Escherichia coli panB (3-methyl-2-oxobutanoate hydroxymethyltransferase)

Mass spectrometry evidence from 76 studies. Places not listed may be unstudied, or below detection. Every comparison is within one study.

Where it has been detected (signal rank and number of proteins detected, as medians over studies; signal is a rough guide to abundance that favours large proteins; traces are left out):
  biofilm	rank 330 of 2100 (2 studies, 250 to 420)
  cultured cells (Escherichia coli with Escherichia phage hildybeyeler)	rank 360 of 2400 (1 study)
  cultured cells (Escherichia coli with Escherichia virus T7)	rank 530 of 2700 (1 study)
  cultured cells	rank 520 of 1700 (65 studies, middle half 400 to 650)
  cultured cells (Escherichia coli with Eggerthella lenta)	rank 540 of 1300 (1 study)
  adhered cells	rank 540 of 1000 (1 study)
  cultured cells (Escherichia coli with Piromyces finnis)	rank 840 of 1600 (1 study)
  SNU-C5 cells (Homo sapiens with Escherichia coli)	rank 6300 of 9100 (1 study)

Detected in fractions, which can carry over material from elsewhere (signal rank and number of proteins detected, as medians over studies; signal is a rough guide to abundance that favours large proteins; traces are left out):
  cultured cells, soluble high molecular weight fraction	rank 200 of 1800 (1 study)
  culture medium (Escherichia phage lambda with Escherichia coli)	rank 190 of 1500 (1 study)
  cultured cells, soluble fraction	rank 350 of 2100 (1 study)
  cultured cells, insoluble fraction	rank 420 of 2000 (2 studies, 370 to 470)

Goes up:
  L31 deletion vs wild type, in Escherichia coli K-12 MG1655 cells: 1.6-fold (n=3)
  periplasmic hGH production (DsbA signal peptide) vs empty vector, in Escherichia coli W3110 Δrha cells carrying a rhamnose-inducible expression vector, grown in LB: 2-fold (n=3)
  periplasmic hGH production (Hbp signal peptide) vs empty vector, in Escherichia coli W3110 Δrha cells carrying a rhamnose-inducible expression vector, grown in LB: 1.9-fold (n=3)
  periplasmic hGH production (OmpA signal peptide) vs empty vector, in Escherichia coli W3110 Δrha cells carrying a rhamnose-inducible expression vector, grown in LB: 2.1-fold (n=3)
  periplasmic hGH production (PhoA signal peptide) vs empty vector, in Escherichia coli W3110 Δrha cells carrying a rhamnose-inducible expression vector, grown in LB: 2.1-fold (n=3)
  relA spoT double mutant vs wild type, in Escherichia coli MG1655 cultures grown to mid-log phase: 2.3-fold (n=3)
  early stationary phase vs exponential phase, in Escherichia coli K-12 DH5α cells grown in M9LB medium: 1.3-fold (n=3)
  sdsR deletion vs wild type, in Escherichia coli K-12 MG1655 cells grown in Gutnick minimal medium and nitrogen-starved for 24 h: 1.3-fold (n=3)
  0.95 mM glyphosate added at 4 h (acute) vs vehicle control, in Escherichia coli K-12 MG1655 cultures in minimal medium: 1.7-fold (n=3)

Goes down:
  aerobic vs anaerobic growth, wild type, in uropathogenic Escherichia coli CFT073 cells grown in MOPS glucose minimal medium: 2.2-fold (n=3)
  nitroxoline-resistant mutant M10 vs wild type, in Escherichia coli ATCC 25922 grown to early stationary phase in Mueller-Hinton broth: 1.7-fold (n=4)
  tusA deletion vs wild type, in Escherichia coli BW25113 cells grown anaerobically in LB with nitrate: 1.6-fold (n=3)
  mnmA deletion vs wild type, in Escherichia coli BW25113 cells grown anaerobically in LB with nitrate: 1.5-fold (n=3)
  evolved K4Me2 vs K4e parental strain, during mevalonate production, in engineered formatotrophic Escherichia coli K4 strains carrying the mevalonate pathway plasmid: 1.8-fold (n=4)
  evolved K4Me2 vs K4e parental strain, in engineered formatotrophic Escherichia coli K4 strains: 2.1-fold (n=3)
  tolC ybjP double deletion vs wild type, exponential phase, in Escherichia coli BW25113 cells grown in Mueller Hinton broth, exponential phase: 2.3-fold (n=3)

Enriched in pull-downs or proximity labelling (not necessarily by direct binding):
  Ap3A photoaffinity probe vs control compound con-1, in streptavidin pull-downs from wild-type Escherichia coli cell lysate: quantified only in Ap3A probe (n=3)